# Mus musculus Polg (DNA polymerase subunit gamma-1)

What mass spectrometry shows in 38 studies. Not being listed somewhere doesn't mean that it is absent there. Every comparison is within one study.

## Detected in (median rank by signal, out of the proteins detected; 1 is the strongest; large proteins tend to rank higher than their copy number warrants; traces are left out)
- naive CD4+ T cells — no. 2500 of 4500 (1 study)
- embryonic stem cells — no. 3000 of 6500 (4 studies, 2400 to 4900)
- left ventricle — no. 2800 of 5100 (2 studies, 2600 to 3000)
- heart — no. 2900 of 4900 (3 studies, 560 to 4000)
- hepatoma cells — no. 3800 of 8600 (1 study)
- heart left ventricle — no. 2800 of 4700 (2 studies, 2200 to 3500)
- cardiomyocytes — no. 3300 of 5800 (2 studies, 2800 to 3700)
- right ventricle — no. 3100 of 5100 (1 study)
- spermatogonia — no. 3400 of 5900 (2 studies, 2900 to 4000)
- CD4+ T cells — no. 4100 of 7100 (1 study)
- retina — no. 3900 of 5800 (1 study)
- liver — no. 4400 of 7300 (4 studies, 2500 to 5000)
- embryonic fibroblasts — no. 4800 of 8300 (2 studies, 4700 to 4800)
- mini-oocytes — no. 4100 of 6000 (1 study)
- somites — no. 4700 of 7500 (1 study)
- IMG microglial cells — no. 5100 of 8100 (1 study)
- CD8+ T cells — no. 5100 of 7700 (1 study)
- striatum — no. 5300 of 7800 (1 study)
- primary neurons — no. 6000 of 9200 (1 study)
- brain — no. 6500 of 9900 (1 study)

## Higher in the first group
- primary B cells from mouse lymph nodes; activated vs naive: 12× (n=3)
- liver of male C57BL/6 mice; NPLC0393 vs no NPLC0393, both with CCl4: 1.4× (n=3)
- liver of mice; liver-specific Lonp1 knockout vs wild type: 3.5× (n=3)
- quiescent primary lung fibroblasts from mice, grown to confluence in culture; 32 °C vs 37 °C, both in 350 mOsm/l medium: 1.7× (n=2)
- sorted male germ cells from mouse testis; zygotene vs leptotene spermatocytes: 2.2× (n=3)

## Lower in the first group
- primary B cells from mouse lymph nodes; MYCi361 vs untreated, both activated: 1.6× (n=3)
- EpCAM+ colonic epithelial cells sorted from distal colon of C57BL/6 mice; wild-type C. rodentium-attached cells (6 dpi) vs uninfected: 1.4× (n=3)
- mouse E14Tg2a embryonic stem cells; serum/LIF steady state vs 2iL ground state: 1.9× (n=3)
- mouse E14Tg2a embryonic stem cells; 2iL to serum/LIF for 7 days vs 2iL: 2× (n=3)
- quiescent primary lung fibroblasts from mice, grown to confluence in culture; 450 mOsm/l medium vs 350 mOsm/l control, both at 37 °C: 1.3× (n=2)

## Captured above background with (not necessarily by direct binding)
- anti-FLAG pull-downs from crude mitochondria of heart of 13-week-old mice; Tfam-FLAG vs wild-type anti-FLAG pull-down, high-salt buffer: quantified only in FLAG high salt (n=4)

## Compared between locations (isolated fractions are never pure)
- extracellular vesicles from mouse 4T1 breast cancer cells; MoVes vs small EVs: quantified only in MoVes (n=3)
- extracellular vesicles from mouse 4T1 breast cancer cells; MoVes vs large EVs: 11× higher (n=3)